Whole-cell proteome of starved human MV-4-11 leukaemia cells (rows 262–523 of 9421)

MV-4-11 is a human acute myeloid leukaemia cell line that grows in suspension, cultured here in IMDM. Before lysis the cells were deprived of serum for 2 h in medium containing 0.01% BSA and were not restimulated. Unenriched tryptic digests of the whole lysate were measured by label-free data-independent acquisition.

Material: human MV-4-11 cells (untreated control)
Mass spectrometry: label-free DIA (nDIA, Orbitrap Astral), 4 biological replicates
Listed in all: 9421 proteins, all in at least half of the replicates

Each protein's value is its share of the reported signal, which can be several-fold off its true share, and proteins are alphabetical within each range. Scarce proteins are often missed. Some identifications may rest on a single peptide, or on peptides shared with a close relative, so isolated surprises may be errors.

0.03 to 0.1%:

| gene | accession |
| --- | --- |
| ABHD14B | Q96IU4 |
| ACLY | P53396 |
| ACP1 | P24666 |
| AHNAK | Q09666 |
| AK2 | P54819 |
| ALYREF | Q86V81 |
| ANP32B | Q92688 |
| ANP32E | Q9BTT0 |
| ARF4 | P18085 |
| ARF6 | P62330 |
| ARHGDIB | P52566 |
| ARPC2 | O15144 |
| ARPC3 | O15145 |
| ARPC5 | O15511 |
| ATIC | P31939 |
| ATP5F1C | P36542 |
| ATP5MG | O75964 |
| ATP5PB | P24539 |
| ATP5PD | O75947 |
| ATP5PO | P48047 |
| AZU1 | P20160 |
| BLVRB | P30043 |
| C11orf97 | A0A1B0GVM6 |
| C1QBP | Q07021 |
| CACYBP | Q9HB71 |
| CALM1/CALM2/CALM3 | P0DP23 |
| CAND1 | Q86VP6 |
| CAPG | P40121 |
| CAPN1 | P07384 |
| CAPRIN1 | Q14444 |
| CAPZB | P47756 |
| CBX3 | Q13185 |
| CCT5 | P48643 |
| CCT7 | Q99832 |
| CDC37 | Q16543 |
| CDC42 | P60953 |
| CLTCL1 | P53675 |
| CNDP2 | Q96KP4 |
| CNN2 | Q99439 |
| COPA | P53621 |
| CORO1A | P31146 |
| CORO1B | Q9BR76 |
| COTL1 | Q14019 |
| COX4I1 | P13073 |
| COX5A | P20674 |
| COX7A2 | P14406 |
| CPNE1 | Q99829 |
| CTSD | P07339 |
| CYB5R3 | P00387 |
| CYC1 | P08574 |
| CYRIB | Q9NUQ9 |
| DAD1 | P61803 |
| DARS1 | P14868 |
| DBI | P07108 |
| DDT | P30046 |
| DDX17 | Q92841 |
| DDX21 | Q9NR30 |
| DDX39B | Q13838 |
| DDX3Y | O15523 |
| DECR1 | Q16698 |
| DPYSL2 | Q16555 |
| DUT | P33316 |
| ECH1 | Q13011 |
| EEF1E1 | O43324 |
| EIF3A | Q14152 |
| EIF3B | P55884 |
| EIF3C | Q99613 |
| EIF3G | O75821 |
| EIF3J | O75822 |
| EIF4A3 | P38919 |
| EIF6 | P56537 |
| ELAVL1 | Q15717 |
| EPHA7 | Q15375 |
| ERH | P84090 |
| ERP44 | Q9BS26 |
| ESD | P10768 |
| ESYT1 | Q9BSJ8 |
| ETFA | P13804 |
| ETFB | P38117 |
| EWSR1 | Q01844 |
| EZR | P15311 |
| FABP5 | Q01469 |
| FASN | P49327 |
| FAU | P62861 |
| FBL | P22087 |
| FEN1 | P39748 |
| FH | P07954 |
| FKBP1A | P62942 |
| FKBP3 | Q00688 |
| FKBP4 | Q02790 |
| FLNB | O75369 |
| FUS | P35637 |
| G3BP1 | Q13283 |
| G6PD | P11413 |
| GLO1 | Q04760 |
| GLUD1 | P00367 |
| GMPS | P49915 |
| GNAI1 | P63096 |
| GNAI2 | P04899 |
| GNB2 | P62879 |
| GOT2 | P00505 |
| GPX1 | P07203 |
| GSTO1 | P78417 |
| HADHA | P40939 |
| HADHB | P55084 |
| HDAC1 | Q13547 |
| HDGF | P51858 |
| HLA-DQA2 | P01906 |
| HNRNPF | P52597 |
| HNRNPL | P14866 |
| HSP90AB3P | Q58FF7 |
| HSPA4 | P34932 |
| HSPB1 | P04792 |
| HSPH1 | Q92598 |
| IARS1 | P41252 |
| ILF3 | Q12906 |
| IMPDH2 | P12268 |
| IQGAP1 | P46940 |
| ITGAL | P20701 |
| KHSRP | Q92945 |
| KPNB1 | Q14974 |
| LAMP2 | P13473 |
| LAP3 | P28838 |
| LASP1 | Q14847 |
| LMAN2 | Q12907 |
| LMNA | P02545 |
| LMNB1 | P20700 |
| LMNB2 | Q03252 |
| LRPPRC | P42704 |
| LYPLA1 | O75608 |
| MAGOHB | Q96A72 |
| MAPRE1 | Q15691 |
| MAT2A | P31153 |
| MATR3 | P43243 |
| MGST1 | P10620 |
| MT-CO2 | P00403 |
| MYL12B/MYL12A | O14950 |
| MYL9 | P24844 |
| NAP1L1 | P55209 |
| NAPA | P54920 |
| NARS1 | O43776 |
| NDUFA5 | Q16718 |
| NEDD8 | Q15843 |
| NONO | Q15233 |
| NUDT21 | O43809 |
| NUDT5 | Q9UKK9 |
| OLA1 | Q9NTK5 |
| OTUB1 | Q96FW1 |
| PABPC4 | Q13310 |
| PABPN1 | Q86U42 |
| PARK7 | Q99497 |
| PARP1 | P09874 |
| PDIA4 | P13667 |
| PDLIM1 | O00151 |
| PFKL | P17858 |
| PGLS | O95336 |
| PLIN3 | O60664 |
| PNP | P00491 |
| PPA2 | Q9H2U2 |
| PPP1CA | P62136 |
| PPP2CA | P67775 |
| PPP2R1A | P30153 |
| PRDX4 | Q13162 |
| PRDX5 | P30044 |
| PRMT8 | Q9NR22 |
| PRPF19 | Q9UMS4 |
| PSAT1 | Q9Y617 |
| PSMA3 | P25788 |
| PSMA5 | P28066 |
| PSMA6 | P60900 |
| PSMA7 | O14818 |
| PSMB1 | P20618 |
| PSMB6 | P28072 |
| PSMC3 | P17980 |
| PTGES3 | Q15185 |
| PTPN21 | Q16825 |
| PYCARD | Q9ULZ3 |
| PYGM | P11217 |
| RAB11B | Q15907 |
| RAB2A | P61019 |
| RAB5A | P20339 |
| RAC1 | P63000 |
| RARS1 | P54136 |
| RBBP4 | Q09028 |
| RBBP7 | Q16576 |
| RBMX | P38159 |
| RHOA | P61586 |
| RPL10 | P27635 |
| RPL18A | Q02543 |
| RPL23 | P62829 |
| RPL24 | P83731 |
| RPL28 | P46779 |
| RPL34 | P49207 |
| RPL35A | P18077 |
| RPL36 | Q9Y3U8 |
| RPL39/RPL39P5 | P62891 |
| RPL8 | P62917 |
| RPN2 | P04844 |
| RPS21 | P63220 |
| RPS23 | P62266 |
| RPS26 | P62854 |
| RPS27L | Q71UM5 |
| RPS5 | P46782 |
| RTN4 | Q9NQC3 |
| RUVBL1 | Q9Y265 |
| RUVBL2 | Q9Y230 |
| S100A6 | P06703 |
| SAMHD1 | Q9Y3Z3 |
| SAR1B | Q9Y6B6 |
| SARS1 | P49591 |
| SERBP1 | Q8NC51 |
| SF3A3 | Q12874 |
| SF3B3 | Q15393 |
| SH3BGRL3 | Q9H299 |
| SHMT2 | P34897 |
| SLC25A3 | Q00325 |
| SLC25A6 | P12236 |
| SLC3A2 | P08195 |
| SND1 | Q7KZF4 |
| SNRPA | P09012 |
| SNRPA1 | P09661 |
| SNRPD1 | P62314 |
| SNRPE | P62304 |
| SNRPN | P63162 |
| SOD1 | P00441 |
| SRSF4 | Q08170 |
| SRSF7 | Q16629 |
| STIP1 | P31948 |
| SUB1 | P53999 |
| TAGLN3 | Q9UI15 |
| TLN1 | Q9Y490 |
| TMA7B | A0A024R1R8 |
| TMCO1 | Q9UM00 |
| TMED9 | Q9BVK6 |
| TMEM167A | Q8TBQ9 |
| TMX1 | Q9H3N1 |
| TOP1 | P11387 |
| TPM4 | P67936 |
| TRIM28 | Q13263 |
| TUBB6 | Q9BUF5 |
| TXNDC17 | Q9BRA2 |
| TXNDC5 | Q8NBS9 |
| U2AF2 | P26368 |
| UBA1 | P22314 |
| UBE2D2 | P62837 |
| UBE2I | P63279 |
| UBE2L3 | P68036 |
| UBE2V1 | Q13404 |
| UGP2 | Q16851 |
| UQCRC1 | P31930 |
| UQCRC2 | P22695 |
| USP14 | P54578 |
| VAMP8 | Q9BV40 |
| VAPA | Q9P0L0 |
| VARS1 | P26640 |
| VPS35 | Q96QK1 |
| WARS1 | P23381 |
| WDR1 | O75083 |
| YARS1 | P54577 |
| YWHAG | P61981 |
| YWHAQ | P27348 |
| ZYX | Q15942 |